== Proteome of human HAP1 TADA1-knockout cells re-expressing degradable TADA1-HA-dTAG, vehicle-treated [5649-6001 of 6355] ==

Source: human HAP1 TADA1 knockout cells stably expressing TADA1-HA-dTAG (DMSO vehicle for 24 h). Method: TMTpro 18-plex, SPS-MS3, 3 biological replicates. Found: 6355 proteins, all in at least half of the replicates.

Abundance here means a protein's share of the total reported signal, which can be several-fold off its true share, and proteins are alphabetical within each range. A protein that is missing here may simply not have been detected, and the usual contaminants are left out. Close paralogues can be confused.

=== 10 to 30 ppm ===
Gene name	Accession	Description
ASNSD1	Q9NWL6	Asparagine synthetase domain-containing protein 1
BRD9	Q9H8M2	Bromodomain-containing protein 9
CDK2AP1/CDK2AP2	O14519	Cyclin-dependent kinase 2-associated protein 1
CRLF3	Q8IUI8	Cytokine receptor-like factor 3
DGKA	P23743	Diacylglycerol kinase alpha
GLRX	P35754	Glutaredoxin-1
GPC1	P35052	Glypican-1
IFT52	Q9Y366	Intraflagellar transport protein 52 homolog
INPP5A	Q14642	Inositol polyphosphate-5-phosphatase A
JAG1	P78504	Protein jagged-1
KAT5	Q92993	Histone acetyltransferase KAT5
KIF16B	Q96L93	Kinesin-like protein KIF16B
MGST3	O14880	Glutathione S-transferase 3, mitochondrial
MTERF1	Q99551	Transcription termination factor 1, mitochondrial
NCK2	O43639	Cytoplasmic protein NCK2
PIGA	P37287	Phosphatidylinositol N-acetylglucosaminyltransferase subunit A
POLR1F	Q3B726	DNA-directed RNA polymerase I subunit RPA43
RAB15	P59190	Ras-related protein Rab-15
RABEPK	Q7Z6M1	Rab9 effector protein with kelch motifs
RANBP10	Q6VN20	Ran-binding protein 10
RNF135	Q8IUD6	E3 ubiquitin-protein ligase RNF135
RPP14	O95059	Ribonuclease P protein subunit p14
SIX4	Q9UIU6	Homeobox protein SIX4
SP4	Q02446	Transcription factor Sp4
STK32C	Q86UX6	Serine/threonine-protein kinase 32C
TANGO6	Q9C0B7	Transport and Golgi organization protein 6 homolog
TMEM181	Q9P2C4	Transmembrane protein 181
TMEM41A	Q96HV5	Transmembrane protein 41A
TRMT10A	Q8TBZ6	tRNA methyltransferase 10 homolog A
USP46/USP12	P62068	Ubiquitin carboxyl-terminal hydrolase 46
WIPI2	Q9Y4P8	WD repeat domain phosphoinositide-interacting protein 2

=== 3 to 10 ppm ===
Symbol	Protein id	Protein
ABL2	P42684	Tyrosine-protein kinase ABL2
ACOT8	O14734	Acyl-coenzyme A thioesterase 8
ACSF3	Q4G176	Malonate--CoA ligase ACSF3, mitochondrial
ACSS1	Q9NUB1	Acetyl-coenzyme A synthetase 2-like, mitochondrial
ACTR5	Q9H9F9	Actin-related protein 5
AEN	Q8WTP8	Apoptosis-enhancing nuclease
AFTPH	Q6ULP2	Aftiphilin
AGAP1	Q9UPQ3	Arf-GAP with GTPase, ANK repeat and PH domain-containing protein 1
AHCYL2	Q96HN2	Adenosylhomocysteinase 3
AHDC1	Q5TGY3	Transcription factor Gibbin
ALDH1A3	P47895	Retinaldehyde dehydrogenase 3
ALG13	Q9NP73	UDP-N-acetylglucosamine transferase subunit ALG13
AMD1	P17707	S-adenosylmethionine decarboxylase proenzyme
ANGEL2	Q5VTE6	Protein angel homolog 2
ANKRD16	Q6P6B7	Ankyrin repeat domain-containing protein 16
AP5B1	Q2VPB7	AP-5 complex subunit beta-1
APOL2	Q9BQE5	Apolipoprotein L2
ARHGAP11A/ARHGAP11B	Q6P4F7	Rho GTPase-activating protein 11A
ARHGEF16	Q5VV41	Rho guanine nucleotide exchange factor 16
ARID5B	Q14865	AT-rich interactive domain-containing protein 5B
ARMC7	Q9H6L4	Armadillo repeat-containing protein 7
ARRB1	P49407	Beta-arrestin-1
ASTN2	O75129	Astrotactin-2
ASXL1	Q8IXJ9	Polycomb group protein ASXL1
ASXL2	Q76L83	Putative Polycomb group protein ASXL2
ATF1	P18846	Cyclic AMP-dependent transcription factor ATF-1
ATF7	P17544	Cyclic AMP-dependent transcription factor ATF-7
ATG13	O75143	Autophagy-related protein 13
ATG2A	Q2TAZ0	Autophagy-related protein 2 homolog A
ATP5MK	Q96IX5	ATP synthase F(0) complex subunit k, mitochondrial
ATP7A/ATP7B	Q04656	Copper-transporting ATPase 1
B4GALT1	P15291	Beta-1,4-galactosyltransferase 1
BCL7C	Q8WUZ0	B-cell CLL/lymphoma 7 protein family member C
BCL9	O00512	B-cell CLL/lymphoma 9 protein
BLOC1S2	Q6QNY1	Biogenesis of lysosome-related organelles complex 1 subunit 2
BLTP2	Q14667	Bridge-like lipid transfer protein family member 2
BORCS7	Q96B45	BLOC-1-related complex subunit 7
BRPF1	P55201	Peregrin
BRWD3	Q6RI45	Bromodomain and WD repeat-containing protein 3
C2CD4C	Q8TF44	C2 calcium-dependent domain-containing protein 4C
C2orf69	Q8N8R5	Mitochondrial protein C2orf69
CALCOCO1	Q9P1Z2	Calcium-binding and coiled-coil domain-containing protein 1
CAMK1D	Q8IU85	Calcium/calmodulin-dependent protein kinase type 1D
CCDC61	Q9Y6R9	Centrosomal protein CCDC61
CCDC88C	Q9P219	Protein Daple
CCDC91	Q7Z6B0	Coiled-coil domain-containing protein 91
CCNC	P24863	Cyclin-C
CCNT2	O60583	Cyclin-T2
CCNY	Q8ND76	Cyclin-Y
CDAN1	Q8IWY9	Codanin-1
CDC34	P49427	Ubiquitin-conjugating enzyme E2 R1
CDK17	Q00537	Cyclin-dependent kinase 17
CELSR2	Q9HCU4	Cadherin EGF LAG seven-pass G-type receptor 2
CENPI	Q92674	Centromere protein I
CEP170B	Q9Y4F5	Centrosomal protein of 170 kDa protein B
CEPT1	Q9Y6K0	Choline/ethanolaminephosphotransferase 1
CERS5	Q8N5B7	Ceramide synthase 5
CGREF1	Q99674	Cell growth regulator with EF hand domain protein 1
CHMP6	Q96FZ7	Charged multivesicular body protein 6
CIC	Q96RK0	Protein capicua homolog
CINP	Q9BW66	Cyclin-dependent kinase 2-interacting protein
CLDND1	Q9NY35	Claudin domain-containing protein 1
CLN5	O75503	Bis(monoacylglycero)phosphate synthase CLN5
CMC2	Q9NRP2	COX assembly mitochondrial protein 2 homolog
CMTM4	Q8IZR5	CKLF-like MARVEL transmembrane domain-containing protein 4
COG8	Q96MW5	Conserved oligomeric Golgi complex subunit 8
COPRS	Q9NQ92	Coordinator of PRMT5 and differentiation stimulator
COQ3	Q9NZJ6	Ubiquinone biosynthesis O-methyltransferase, mitochondrial
COX16	Q9P0S2	Cytochrome c oxidase assembly protein COX16 homolog, mitochondrial
COX7A2L	O14548	Cytochrome c oxidase subunit 7A2-like, mitochondrial
CRACR2A	Q9BSW2	EF-hand calcium-binding domain-containing protein 4B
CRCP	O75575	DNA-directed RNA polymerase III subunit RPC9
CREB1	P16220	Cyclic AMP-responsive element-binding protein 1
CROCC2	H7BZ55	Ciliary rootlet coiled-coil protein 2
CRTC3	Q6UUV7	CREB-regulated transcription coactivator 3
CST3	P01034	Cystatin-C
CUX1	Q13948	Protein CASP
CWC25	Q9NXE8	Pre-mRNA-splicing factor CWC25 homolog
CXorf38	Q8TB03	Uncharacterized protein CXorf38
DCAF6	Q58WW2	DDB1- and CUL4-associated factor 6
DCUN1D4	Q92564	DCN1-like protein 4
DCX/DCLK2	O43602	Neuronal migration protein doublecortin
DEGS1	O15121	Sphingolipid delta(4)-desaturase DES1
DGUOK	Q16854	Deoxyguanosine kinase, mitochondrial
DHRS1	Q96LJ7	Dehydrogenase/reductase SDR family member 1
DHRS13	Q6UX07	Dehydrogenase/reductase SDR family member 13
DLGAP4	Q9Y2H0	Disks large-associated protein 4
DNAJB2	P25686	DnaJ homolog subfamily B member 2
DNAL1	Q4LDG9	Dynein axonemal light chain 1
DOCK1	Q14185	Dedicator of cytokinesis protein 1
DOK1	Q99704	Docking protein 1
DOLK	Q9UPQ8	Dolichol kinase
DPM3	Q9P2X0	Dolichol-phosphate mannosyltransferase subunit 3
DTNB/DTNA	O60941	Dystrobrevin beta
DYNC2I2	Q96EX3	Cytoplasmic dynein 2 intermediate chain 2
EDARADD	Q8WWZ3	Ectodysplasin-A receptor-associated adapter protein
EFR3B	Q9Y2G0	Protein EFR3 homolog B
EML1	O00423	Echinoderm microtubule-associated protein-like 1
ERICH1	Q86X53	Glutamate-rich protein 1
ESRRA	P11474	Steroid hormone receptor ERR1
EVI5	O60447	Ecotropic viral integration site 5 protein homolog
EXO1	Q9UQ84	Exonuclease 1
FAM117B	Q6P1L5	Protein FAM117B
FAM118A	Q9NWS6	Protein FAM118A
FAM32A	Q9Y421	Protein FAM32A
FASTKD3	Q14CZ7	FAST kinase domain-containing protein 3, mitochondrial
FBLN1	P23142	Fibulin-1
FBXL20	Q96IG2	F-box/LRR-repeat protein 20
FBXO33	Q7Z6M2	F-box only protein 33
FBXO45	P0C2W1	F-box/SPRY domain-containing protein 1
FCHSD2	O94868	F-BAR and double SH3 domains protein 2
FEM1A	Q9BSK4	Protein fem-1 homolog A
FHIP1B	Q8N612	FHF complex subunit HOOK-interacting protein 1B
FLCN	Q8NFG4	Folliculin
FMNL2	Q96PY5	Formin-like protein 2
FZD6	O60353	Frizzled-6
GAN	Q9H2C0	Gigaxonin
GCAT	O75600	2-amino-3-ketobutyrate coenzyme A ligase, mitochondrial
GIGYF1	O75420	GRB10-interacting GYF protein 1
GLI2	P10070	Zinc finger protein GLI2
GNAI1	P63096	Guanine nucleotide-binding protein G(i) subunit alpha-1
GPRC5B	Q9NZH0	G-protein coupled receptor family C group 5 member B
GRAMD1A	Q96CP6	Protein Aster-A
GULP1	Q9UBP9	PTB domain-containing engulfment adapter protein 1
HAAO	P46952	3-hydroxyanthranilate 3,4-dioxygenase
HDAC4	P56524	Histone deacetylase 4
HDHD3	Q9BSH5	Haloacid dehalogenase-like hydrolase domain-containing protein 3
HECTD4	Q9Y4D8	Probable E3 ubiquitin-protein ligase HECTD4
HOMER3	Q9NSC5	Homer protein homolog 3
HOXA13/HOXC13	P31271	Homeobox protein Hox-A13
HOXB4	P17483	Homeobox protein Hox-B4
HS6ST3/HS6ST2	Q8IZP7	Heparan-sulfate 6-O-sulfotransferase 3
HSP90AA4P	Q58FG1	Putative heat shock protein HSP 90-alpha A4
HSPA13	P48723	Heat shock 70 kDa protein 13
HSPBAP1	Q96EW2	HSPB1-associated protein 1
HYCC1	Q9BYI3	Hyccin
IFRD1	O00458	Interferon-related developmental regulator 1
IFT122	Q9HBG6	Intraflagellar transport protein 122 homolog
IGSF3	O75054	Immunoglobulin superfamily member 3
INPP4A	Q96PE3	Inositol polyphosphate-4-phosphatase type I A
INTU	Q9ULD6	Protein inturned
IPO13	O94829	Importin-13
ITFG2	Q969R8	KICSTOR complex protein ITFG2
JAG2	Q9Y219	Protein jagged-2
JMJD1C	Q15652	Probable JmjC domain-containing histone demethylation protein 2C
JTB	O76095	Protein JTB
KANK2	Q63ZY3	KN motif and ankyrin repeat domain-containing protein 2
KANSL2	Q9H9L4	KAT8 regulatory NSL complex subunit 2
KATNAL1	Q9BW62	Katanin p60 ATPase-containing subunit A-like 1
KBTBD11	O94819	Kelch repeat and BTB domain-containing protein 11
KBTBD7	Q8WVZ9	Kelch repeat and BTB domain-containing protein 7
KBTBD8	Q8NFY9	Kelch repeat and BTB domain-containing protein 8
KDM4A	O75164	Lysine-specific demethylase 4A
KIAA0586	Q9BVV6	Protein TALPID3
KIF13A	Q9H1H9	Kinesin-like protein KIF13A
KIF18A	Q8NI77	Kinesin-like protein KIF18A
KLHL25	Q9H0H3	Kelch-like protein 25
LAGE3	Q14657	EKC/KEOPS complex subunit LAGE3
LETMD1	Q6P1Q0	LETM1 domain-containing protein 1
LIAS	O43766	Lipoyl synthase, mitochondrial
LIG4	P49917	DNA ligase 4
LLGL2	Q6P1M3	LLGL scribble cell polarity complex component 2
LPIN1	Q14693	Phosphatidate phosphatase LPIN1
LYRM2	Q9NU23	LYR motif-containing protein 2
MACO1	Q8N5G2	Macoilin
MAGI1	Q96QZ7	Membrane-associated guanylate kinase, WW and PDZ domain-containing protein 1
MAPK12	P53778	Mitogen-activated protein kinase 12
MAPKAP1	Q9BPZ7	Target of rapamycin complex 2 subunit MAPKAP1
MAPRE3	Q9UPY8	Microtubule-associated protein RP/EB family member 3
MB21D2	Q8IYB1	Nucleotidyltransferase MB21D2
MBD4	O95243	Methyl-CpG-binding domain protein 4
MCUR1	Q96AQ8	Mitochondrial calcium uniporter regulator 1
MED13	Q9UHV7	Mediator of RNA polymerase II transcription subunit 13
MED22	Q15528	Mediator of RNA polymerase II transcription subunit 22
MED27	Q6P2C8	Mediator of RNA polymerase II transcription subunit 27
METTL26	Q96S19	Methyltransferase-like 26
METTL8	Q9H825	tRNA N(3)-cytidine methyltransferase METTL8, mitochondrial
MEX3B/MEX3C	Q6ZN04	RNA-binding protein MEX3B
MGAT2	Q10469	Alpha-1,6-mannosyl-glycoprotein 2-beta-N-acetylglucosaminyltransferase
Mgu	P10746	Uroporphyrinogen-III synthase
MMADHC	Q9H3L0	Cobalamin trafficking protein CblD
MOB2	Q70IA6	MOB kinase activator 2
MOB3A	Q96BX8	MOB kinase activator 3A
MOCS2	O96033	Molybdopterin synthase sulfur carrier subunit
MPP2	Q14168	MAGUK p55 subfamily member 2
MRM1	Q6IN84	rRNA methyltransferase 1, mitochondrial
MRPL20	Q9BYC9	Large ribosomal subunit protein bL20m
MRPS18C	Q9Y3D5	Small ribosomal subunit protein bS18m
MTFP1	Q9UDX5	Mitochondrial fission process protein 1
MTMR14	Q8NCE2	Phosphatidylinositol-3,5-bisphosphate 3-phosphatase MTMR14
MTSS2	Q765P7	Protein MTSS 2
NAA30	Q147X3	N-alpha-acetyltransferase 30
NKTR	P30414	NK-tumor recognition protein
NRDE2	Q9H7Z3	Nuclear exosome regulator NRDE2
NSUN4	Q96CB9	5-cytosine rRNA methyltransferase NSUN4
NUDT6	P53370	Nucleoside diphosphate-linked moiety X motif 6
OGFOD3	Q6PK18	2-oxoglutarate and iron-dependent oxygenase domain-containing protein 3
OTUD5	Q96G74	OTU domain-containing protein 5
PAAT	Q9H8K7	ATPase PAAT
PANK2	Q9BZ23	Pantothenate kinase 2, mitochondrial
PCBD2	Q9H0N5	Pterin-4-alpha-carbinolamine dehydratase 2
PCNT	O95613	Pericentrin
PDK3	Q15120	[Pyruvate dehydrogenase (acetyl-transferring)] kinase isozyme 3, mitochondrial
PEAK1	Q9H792	Inactive tyrosine-protein kinase PEAK1
PET100	P0DJ07	Protein PET100 homolog, mitochondrial
PET117	Q6UWS5	Protein PET117 homolog, mitochondrial
PFKFB3	Q16875	6-phosphofructo-2-kinase/fructose-2,6-bisphosphatase 3
PHAF1	Q9BSU1	Phagosome assembly factor 1
PIGG	Q5H8A4	GPI ethanolamine phosphate transferase 2, catalytic subunit
PIGO	Q8TEQ8	GPI ethanolamine phosphate transferase 3, catalytic subunit
PIK3R2	O00459	Phosphatidylinositol 3-kinase regulatory subunit beta
PITPNC1	Q9UKF7	Cytoplasmic phosphatidylinositol transfer protein 1
PLD6	Q8N2A8	Mitochondrial cardiolipin hydrolase
PLEKHG1	Q9ULL1	Pleckstrin homology domain-containing family G member 1
PNKD	Q8N490	Probable thioesterase PNKD
POU3F1/POU3F2/POU3F3	Q03052	POU domain, class 3, transcription factor 1
PPM1L	Q5SGD2	Protein phosphatase 1L
PRKD1	Q15139	Serine/threonine-protein kinase D1
PTP4A1	Q93096	Protein tyrosine phosphatase type IVA 1
PTPRU	Q92729	Receptor-type tyrosine-protein phosphatase U
PWWP2A	Q96N64	PWWP domain-containing protein 2A
RAB3IL1	Q8TBN0	Guanine nucleotide exchange factor for Rab-3A
RAB3IP	Q96QF0	Rab-3A-interacting protein
RAB6D/RAB6C	Q53S08	Ras-related protein Rab-6D
RASSF3	Q86WH2	Ras association domain-containing protein 3
RASSF7	Q02833	Ras association domain-containing protein 7
RBKS	Q9H477	Ribokinase
RBPMS2	Q6ZRY4	RNA-binding protein with multiple splicing 2
RIOK3	O14730	Serine/threonine-protein kinase RIO3
RNF10	Q8N5U6	E3 ubiquitin-protein ligase RNF10
RNF141	Q8WVD5	RING finger protein 141
RNF4	P78317	E3 ubiquitin-protein ligase RNF4
RPL39P5/RPL39	Q59GN2	Putative ribosomal protein eL39-like 5
RPS6KB2	Q9UBS0	Ribosomal protein S6 kinase beta-2
RTN2	O75298	Reticulon-2
SC5D	O75845	Lathosterol oxidase
SDHAF3	Q9NRP4	Succinate dehydrogenase assembly factor 3, mitochondrial
SDR39U1	Q9NRG7	Epimerase family protein SDR39U1
SEC11C	Q9BY50	Signal peptidase complex catalytic subunit SEC11C
SERINC3	Q13530	Serine incorporator 3
SH3BGRL2	Q9UJC5	SH3 domain-binding glutamic acid-rich-like protein 2
SH3BP5L	Q7L8J4	SH3 domain-binding protein 5-like
SHKBP1	Q8TBC3	SH3KBP1-binding protein 1
SIN3B	O75182	Paired amphipathic helix protein Sin3b
SLC15A4	Q8N697	Solute carrier family 15 member 4
SLC25A35	Q3KQZ1	Solute carrier family 25 member 35
SLC35F2	Q8IXU6	Solute carrier family 35 member F2
SLC6A6	P31641	Sodium- and chloride-dependent taurine transporter
SLIT2	O94813	Slit homolog 2 protein
SLU7	O95391	Pre-mRNA-splicing factor SLU7
SMARCD3	Q6STE5	SWI/SNF-related matrix-associated actin-dependent regulator of chromatin subfamily D member 3
SMG9	Q9H0W8	Nonsense-mediated mRNA decay factor SMG9
SNAPC1	Q16533	snRNA-activating protein complex subunit 1
SNRNP35	Q16560	U11/U12 small nuclear ribonucleoprotein 35 kDa protein
SNTA1	Q13424	Alpha-1-syntrophin
SNX24	Q9Y343	Sorting nexin-24
SOS2/SOS1	Q07890	Son of sevenless homolog 2
SOX6/SOX5	P35712	Transcription factor SOX-6
SPIRE1	Q08AE8	Protein spire homolog 1
SRD5A3	Q9H8P0	Polyprenal reductase
SRXN1	Q9BYN0	Sulfiredoxin-1
SSBP4	Q9BWG4	Single-stranded DNA-binding protein 4
STK11	Q15831	Serine/threonine-protein kinase STK11
STK3	Q13188	Serine/threonine-protein kinase 3
TAOK2	Q9UL54	Serine/threonine-protein kinase TAO2
TAP2	Q03519	Antigen peptide transporter 2
TBC1D1	Q86TI0	TBC1 domain family member 1
TBX1/TBX10	O43435	T-box transcription factor TBX1
TEX2	Q8IWB9	Testis-expressed protein 2
TIGD1	Q96MW7	Tigger transposable element-derived protein 1
TIMM10B	Q9Y5J6	Mitochondrial import inner membrane translocase subunit Tim10 B
TM2D3	Q9BRN9	TM2 domain-containing protein 3
TM9SF1	O15321	Transmembrane 9 superfamily member 1
TMCO6	Q96DC7	Transmembrane and coiled-coil domain-containing protein 6
TMEM128	Q5BJH2	Transmembrane protein 128
TMEM14C	Q9P0S9	Transmembrane protein 14C
TMEM259	Q4ZIN3	Membralin
TMEM41B	Q5BJD5	Transmembrane protein 41B
TOR1B	O14657	Torsin-1B
TRAF4	Q9BUZ4	TNF receptor-associated factor 4
TRIM14	Q14142	Tripartite motif-containing protein 14
TRIM2	Q9C040	Tripartite motif-containing protein 2
TRIM58	Q8NG06	E3 ubiquitin-protein ligase TRIM58
TROAP	Q12815	Tastin
TRPC4AP	Q8TEL6	Short transient receptor potential channel 4-associated protein
TSEN54	Q7Z6J9	tRNA-splicing endonuclease subunit Sen54
TSR2	Q969E8	Pre-rRNA-processing protein TSR2 homolog
TTC12	Q9H892	Tetratricopeptide repeat protein 12
TTC17	Q96AE7	Tetratricopeptide repeat protein 17
TTYH3	Q9C0H2	Protein tweety homolog 3
TYMP	P19971	Thymidine phosphorylase
UBC/UBB	P0CG48	Polyubiquitin-C
UBE2B	P63146	Ubiquitin-conjugating enzyme E2 B
UBE2W	Q96B02	Ubiquitin-conjugating enzyme E2 W
UNC119	Q13432	Protein unc-119 homolog A
UPF3A	Q9H1J1	Regulator of nonsense transcripts 3A
URGCP	Q8TCY9	Up-regulator of cell proliferation
USP33	Q8TEY7	Ubiquitin carboxyl-terminal hydrolase 33
USP38	Q8NB14	Ubiquitin carboxyl-terminal hydrolase 38
VPS13D	Q5THJ4	Intermembrane lipid transfer protein VPS13D
VPS54	Q9P1Q0	Vacuolar protein sorting-associated protein 54
WBP2	Q969T9	WW domain-binding protein 2
WDR47	O94967	WD repeat-containing protein 47
WDR91	A4D1P6	WD repeat-containing protein 91
WRAP73	Q9P2S5	WD repeat-containing protein WRAP73
YIPF4	Q9BSR8	Protein YIPF4
ZBTB11	O95625	Zinc finger and BTB domain-containing protein 11
ZBTB40	Q9NUA8	Zinc finger and BTB domain-containing protein 40
ZCRB1	Q8TBF4	Zinc finger CCHC-type and RNA-binding motif-containing protein 1
ZDHHC17	Q8IUH5	Palmitoyltransferase ZDHHC17
ZFX/ZFY	P17010	Zinc finger X-chromosomal protein
ZNF131	P52739	Zinc finger protein 131
ZNF404/ZNF420	Q494X3	Zinc finger protein 404
ZNF593	O00488	Zinc finger protein 593
ZNF618	Q5T7W0	Zinc finger protein 618
ZNF711	Q9Y462	Zinc finger protein 711
ZNF732/ZNF141/ZNF718/…	B4DXR9	Zinc finger protein 732
ZNF740	Q8NDX6	Zinc finger protein 740
ZNF8	P17098	Zinc finger protein 8
ZNF845	Q96IR2	Zinc finger protein 845
ZNHIT1	O43257	Zinc finger HIT domain-containing protein 1
ZNHIT3	Q15649	Zinc finger HIT domain-containing protein 3